Title: Drosophila melanogaster AMPKalpha (AMP-activated protein kinase alpha subunit, isoform A)

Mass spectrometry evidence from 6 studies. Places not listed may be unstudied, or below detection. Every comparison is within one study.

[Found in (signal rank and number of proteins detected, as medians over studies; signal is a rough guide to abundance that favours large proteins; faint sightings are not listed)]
* S2R+ cells | #2200 of 4200 (1 study)
* head | #2800 of 5300 (3 studies, 2500 to 3100)
* prepupa | #4200 of 6900 (1 study)

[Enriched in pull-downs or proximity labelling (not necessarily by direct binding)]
* GFP-Aub pull-down vs GFP alone, in anti-GFP pull-downs from 0-2 h Drosophila melanogaster embryos expressing cytoplasmic GFP: 6.5-fold (n=4)